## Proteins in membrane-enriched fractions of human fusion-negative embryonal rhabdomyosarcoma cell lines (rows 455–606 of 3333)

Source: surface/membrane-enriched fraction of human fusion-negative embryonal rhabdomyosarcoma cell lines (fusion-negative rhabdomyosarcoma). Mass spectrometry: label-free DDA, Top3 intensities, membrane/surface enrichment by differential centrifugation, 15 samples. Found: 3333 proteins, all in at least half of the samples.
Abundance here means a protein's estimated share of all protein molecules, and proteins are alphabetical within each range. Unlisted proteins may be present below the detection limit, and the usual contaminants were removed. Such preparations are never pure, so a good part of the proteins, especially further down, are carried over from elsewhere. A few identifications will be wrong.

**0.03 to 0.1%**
ATP5F1C (ATP synthase F(1) complex subunit gamma, mitochondrial): known location: mitochondrion; BPNT2 (Golgi-resident adenosine 3',5'-bisphosphate 3'-phosphatase): known location: Golgi; CELF2 (CUGBP Elav-like family member 2): known location: nucleus and cytoplasm; COPG1 (Coatomer subunit gamma-1): known location: cytoplasm and Golgi; CSE1L (Exportin-2): known location: cytoplasm and nucleus; FAF2 (FAS-associated factor 2): known location: cytoplasm and lipid droplet; MCM5 (DNA replication licensing factor MCM5): known location: nucleus and chromosome; MCM7 (DNA replication licensing factor MCM7): known location: nucleus and chromosome; P4HB (Protein disulfide-isomerase): known location: endoplasmic reticulum and melanosome; PDCD6IP (Programmed cell death 6-interacting protein): known location: cytoplasm and cytosol; PKM (Pyruvate kinase PKM): known location: cytoplasm and nucleus.

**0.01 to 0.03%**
ABCB6 (ATP-binding cassette sub-family B member 6): known location: cell membrane and mitochondrion; ADAR (Double-stranded RNA-specific adenosine deaminase): known location: cytoplasm and nucleus; ANP32B (Acidic leucine-rich nuclear phosphoprotein 32 family member B): known location: nucleus and cytoplasm; AP3B1 (AP-3 complex subunit beta-1): known location: cytoplasmic vesicle and clathrin-coated vesicle membrane; AP3D1 (AP-3 complex subunit delta-1): known location: cytoplasm and Golgi; ATL2 (Atlastin-2): known location: endoplasmic reticulum; ATP13A1 (Endoplasmic reticulum transmembrane helix translocase): known location: endoplasmic reticulum; ATP2B4 (Plasma membrane calcium-transporting ATPase 4): known location: cell membrane and cell projection; ATP2C1 (Calcium-transporting ATPase type 2C member 1): known location: Golgi; ATP5MF (ATP synthase F(0) complex subunit f, mitochondrial): known location: mitochondrion; ATP6V0D1 (V-type proton ATPase subunit d 1): known location: membrane and lysosome; AUP1 (Lipid droplet-regulating VLDL assembly factor AUP1): known location: endoplasmic reticulum and lipid droplet; BAX (Apoptosis regulator BAX): known location: mitochondrion and cytoplasm; BTF3 (Transcription factor BTF3): known location: cytoplasm and nucleus; CAD (Multifunctional protein CAD): known location: cytoplasm and nucleus; CAND1 (Cullin-associated NEDD8-dissociated protein 1): known location: cytoplasm and nucleus; CANT1 (Soluble calcium-activated nucleotidase 1): known location: endoplasmic reticulum and Golgi; CCDC47 (PAT complex subunit CCDC47): known location: endoplasmic reticulum and rough endoplasmic reticulum membrane; CDH2 (Cadherin-2): known location: cell membrane and sarcolemma; CDS2 (Phosphatidate cytidylyltransferase 2): known location: endoplasmic reticulum; CERS2 (Ceramide synthase 2): known location: endoplasmic reticulum; CFL1 (Cofilin-1): known location: nucleus and cytoplasm; CHCHD3 (MICOS complex subunit MIC19): known location: mitochondrion and cytoplasm; CHTOP (Chromatin target of PRMT1 protein): known location: nucleus and nucleolus; CISD2 (CDGSH iron-sulfur domain-containing protein 2): known location: endoplasmic reticulum and mitochondrion; CNP (2',3'-cyclic-nucleotide 3'-phosphodiesterase): known location: membrane and melanosome.
COPS2 (COP9 signalosome complex subunit 2): known location: cytoplasm and nucleus; CSNK2A2 (Casein kinase II subunit alpha'): known location: nucleus and cytoplasm; DAG1 (Dystroglycan 1): known location: secreted and extracellular space; DDB1 (DNA damage-binding protein 1): known location: cytoplasm and nucleus; DDRGK1 (DDRGK domain-containing protein 1): known location: endoplasmic reticulum; DHX15 (ATP-dependent RNA helicase DHX15): known location: nucleus and nucleolus; EEF1D (Elongation factor 1-delta): known location: nucleus; EIF3H (Eukaryotic translation initiation factor 3 subunit H): known location: cytoplasm; EIF3K (Eukaryotic translation initiation factor 3 subunit K): known location: nucleus and cytoplasm; EIF5B (Eukaryotic translation initiation factor 5B): known location: cytoplasm; EMD (Emerin): known location: nucleus; ENDOD1 (Endonuclease domain-containing 1 protein): known location: secreted; ERGIC2 (Endoplasmic reticulum-Golgi intermediate compartment protein 2): known location: endoplasmic reticulum and Golgi; ERGIC3 (Endoplasmic reticulum-Golgi intermediate compartment protein 3): known location: endoplasmic reticulum and Golgi; ERP44 (Endoplasmic reticulum resident protein 44): known location: endoplasmic reticulum; EWSR1 (RNA-binding protein EWS): known location: nucleus and cytoplasm; FKBP8 (Peptidyl-prolyl cis-trans isomerase FKBP8): known location: mitochondrion; FXR1 (RNA-binding protein FXR1): known location: cytoplasm and cytoplasmic ribonucleoprotein granule; GPC1 (Glypican-1): known location: cell membrane and endosome; GTPBP4 (GTP-binding protein 4): known location: nucleus and nucleolus; H2AC6/H2AC25/H2AC4 (Histone H2A type 1-C): known location: nucleus and chromosome; HDAC2 (Histone deacetylase 2): known location: nucleus and cytoplasm; HNRNPF (Heterogeneous nuclear ribonucleoprotein F): known location: nucleus and nucleoplasm; HNRNPH2 (Heterogeneous nuclear ribonucleoprotein H2): known location: nucleus and nucleoplasm; HRAS (GTPase HRas): known location: cell membrane and Golgi; HSD17B4 (Peroxisomal multifunctional enzyme type 2): known location: peroxisome.
IER3IP1 (Immediate early response 3-interacting protein 1): known location: endoplasmic reticulum; IGF2R (Cation-independent mannose-6-phosphate receptor): known location: Golgi and endosome membrane; IPO7 (Importin-7): known location: cytoplasm and nucleus; ITM2B (Integral membrane protein 2B): known location: Golgi and cell membrane; JAM3 (Junctional adhesion molecule C): known location: cell membrane and cell junction; KHDRBS1 (KH domain-containing, RNA-binding, signal transduction-associated protein 1): known location: nucleus and cytoplasm; KHSRP (Far upstream element-binding protein 2): known location: nucleus and cytoplasm; L1CAM (Neural cell adhesion molecule L1): known location: cell membrane and cell projection; LBR (Delta(14)-sterol reductase LBR): known location: nucleus and endoplasmic reticulum; LMNB1 (Lamin-B1): known location: nucleus; LNPK (Endoplasmic reticulum junction formation protein lunapark): known location: endoplasmic reticulum; MAP1B (Microtubule-associated protein 1B): known location: cytoplasm and cytoskeleton; MARCKSL1 (MARCKS-related protein): known location: cytoplasm and cytoskeleton; MCAM (Cell surface glycoprotein MUC18): known location: membrane; MCM4 (DNA replication licensing factor MCM4): known location: nucleus and chromosome; MGAT2 (Alpha-1,6-mannosyl-glycoprotein 2-beta-N-acetylglucosaminyltransferase): known location: Golgi; MT-CO2 (Cytochrome c oxidase subunit 2): known location: mitochondrion; MYH10 (Myosin-10): known location: cell projection and lamellipodium; NAPA (Alpha-soluble NSF attachment protein): known location: cell membrane; NCLN (BOS complex subunit NCLN): known location: endoplasmic reticulum; NGFR (Tumor necrosis factor receptor superfamily member 16): known location: cell membrane and cytoplasm; NOP56 (Nucleolar protein 56): known location: nucleus and nucleolus; NPM3 (Nucleoplasmin-3): known location: nucleus and nucleolus; NUP155 (Nuclear pore complex protein Nup155): known location: nucleus and nuclear pore complex; OSBPL8 (Oxysterol-binding protein-related protein 8): known location: endoplasmic reticulum and nucleus; OSTC (Oligosaccharyltransferase complex subunit OSTC): known location: endoplasmic reticulum and membrane.
PABPC4 (Polyadenylate-binding protein 4): known location: cytoplasm; PDIA4 (Protein disulfide-isomerase A4): known location: endoplasmic reticulum and melanosome; PHGDH (D-3-phosphoglycerate dehydrogenase); PIGS (GPI-anchor transamidase component PIGS): known location: endoplasmic reticulum; PLD3 (5'-3' exonuclease PLD3): known location: endoplasmic reticulum and lysosome; PODXL (Podocalyxin): known location: apical cell membrane and cell projection; PON2 (Serum paraoxonase/arylesterase 2): known location: membrane; PRPF6 (Pre-mRNA-processing factor 6): known location: nucleus and nucleoplasm; PRXL2A (Peroxiredoxin-like 2A): known location: cytoplasm and secreted; PSPC1 (Paraspeckle component 1): known location: nucleus and nucleolus; PTGES3 (Prostaglandin E synthase 3): known location: cytoplasm; PTMA (Prothymosin alpha): known location: nucleus; PTTG1IP (Pituitary tumor-transforming gene 1 protein-interacting protein): known location: membrane and cytoplasm; RAB21 (Ras-related protein Rab-21): known location: endoplasmic reticulum and Golgi; RAB5A (Ras-related protein Rab-5A): known location: cell membrane and early endosome membrane; RAB8A (Ras-related protein Rab-8A): known location: cell membrane and Golgi; RABAC1 (Prenylated Rab acceptor protein 1): known location: cell membrane and cytoplasm; RBBP4 (Histone-binding protein RBBP4): known location: nucleus and chromosome; RDH11 (Retinol dehydrogenase 11): known location: endoplasmic reticulum; RPL37A (Large ribosomal subunit protein eL43): known location: cytoplasm; RPS12 (Small ribosomal subunit protein eS12): known location: cytoplasm and nucleus; RUVBL2 (RuvB-like 2): known location: nucleus and nucleoplasm; SACM1L (Phosphatidylinositol-3-phosphatase SAC1): known location: endoplasmic reticulum and Golgi; SAFB (Scaffold attachment factor B1): known location: nucleus; SCFD1 (Sec1 family domain-containing protein 1): known location: cytoplasm and endoplasmic reticulum; SCRIB (Protein scribble homolog): known location: cell membrane and cell junction.
SDCBP (Syntenin-1): known location: cell junction and focal adhesion; SELENOI (Ethanolaminephosphotransferase 1): known location: endoplasmic reticulum; SEPTIN11 (Septin-11): known location: cytoplasm and cytoskeleton; SEPTIN9 (Septin-9): known location: cytoplasm and cytoskeleton; SFT2D3 (Vesicle transport protein SFT2C): known location: membrane; SFXN3 (Sideroflexin-3): known location: mitochondrion; SLC12A2 (Solute carrier family 12 member 2): known location: basolateral cell membrane; SLC35B2 (Adenosine 3'-phospho 5'-phosphosulfate transporter 1): known location: Golgi; SLC7A1 (High affinity cationic amino acid transporter 1): known location: cell membrane; SMC4 (Structural maintenance of chromosomes protein 4): known location: nucleus and cytoplasm; SNRPB (Small nuclear ribonucleoprotein-associated proteins B and B'): known location: cytoplasm and cytosol; SNRPD1 (Small nuclear ribonucleoprotein Sm D1): known location: cytoplasm and cytosol; SPCS2 (Signal peptidase complex subunit 2): known location: endoplasmic reticulum; SPTLC1 (Serine palmitoyltransferase 1): known location: endoplasmic reticulum; SRSF1 (Serine/arginine-rich splicing factor 1): known location: cytoplasm and nucleus; SSR1 (Translocon-associated protein subunit alpha): known location: endoplasmic reticulum; STK26 (Serine/threonine-protein kinase 26): known location: cytoplasm and Golgi; STX16 (Syntaxin-16): known location: Golgi and cytoplasm; STX5 (Syntaxin-5): known location: endoplasmic reticulum and Golgi; STX8 (Syntaxin-8): known location: membrane; SYPL1 (Synaptophysin-like protein 1): known location: cytoplasmic vesicle membrane and melanosome; TCP1 (T-complex protein 1 subunit alpha): known location: cytoplasm and cytosol; TECR (Very-long-chain enoyl-CoA reductase): known location: endoplasmic reticulum; TMCO1 (Calcium load-activated calcium channel): known location: endoplasmic reticulum and Golgi; TMEM106B (Transmembrane protein 106B): known location: late endosome membrane and lysosome; TMX1 (Thioredoxin-related transmembrane protein 1): known location: endoplasmic reticulum and mitochondrion.
TMX3 (Protein disulfide-isomerase TMX3): known location: endoplasmic reticulum; TOMM20 (Mitochondrial import receptor subunit TOM20 homolog): known location: mitochondrion; TOMM6 (Mitochondrial import receptor subunit TOM6 homolog): known location: mitochondrion; TPBG (Trophoblast glycoprotein): known location: cell membrane; TPR (Nucleoprotein TPR): known location: nucleus and nuclear pore complex; TRAM1 (Translocating chain-associated membrane protein 1): known location: endoplasmic reticulum; VPS35 (Vacuolar protein sorting-associated protein 35): known location: cytoplasm and membrane; VPS4A (Vacuolar protein sorting-associated protein 4A): known location: late endosome membrane and midbody; YIF1B (Protein YIF1B): known location: endoplasmic reticulum and Golgi; YWHAG (14-3-3 protein gamma): known location: cytoplasm and cytosol; YWHAZ (14-3-3 protein zeta/delta): known location: cytoplasm and melanosome.